## Bos taurus APEX1, DNA repair nuclease/redox regulator APEX1 [P23196]

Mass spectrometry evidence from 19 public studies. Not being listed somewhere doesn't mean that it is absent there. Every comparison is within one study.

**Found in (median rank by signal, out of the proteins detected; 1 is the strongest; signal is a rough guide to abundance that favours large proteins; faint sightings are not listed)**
peripheral blood lymphocytes — rank 42 of 1900 (1 study)
testis — rank 190 of 4400 (1 study)
myoblasts — rank 350 of 4800 (1 study)
cumulus cells — rank 320 of 2100 (1 study)
endometrial epithelial cells — rank 400 of 1700 (1 study)
anterior pituitary — rank 630 of 3800 (1 study)
submandibular gland — rank 620 of 3100 (1 study)
rumen epithelium — rank 620 of 3000 (1 study)
vitreous humor — rank 430 of 1200 (1 study)
blastocyst — rank 690 of 2200 (2 studies, 650 to 730)
rumen wall — rank 380 of 560 (1 study)
corpus luteum — rank 680 of 1700 (1 study)
granulosa cells — rank 1100 of 4100 (1 study)
kidney — rank 1300 of 5200 (1 study)
arcuate nucleus — rank 1600 of 4300 (1 study)
milk somatic cells — rank 1000 of 1500 (1 study)

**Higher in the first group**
blastocyst vs 8-12 cell stage — pools of 4 in vivo-developed embryos from Holstein donor cows — quantified only in blastocyst (n=4)
heat inactivation after EV depletion vs no heat inactivation — small extracellular vesicles isolated by ultracentrifugation from foetal bovine serum — 3.3-fold (n=3)

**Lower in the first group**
pregnancy month >7 vs month 1-2 — corpus luteum of German Fleckvieh dairy cows — 2.9-fold (n=8)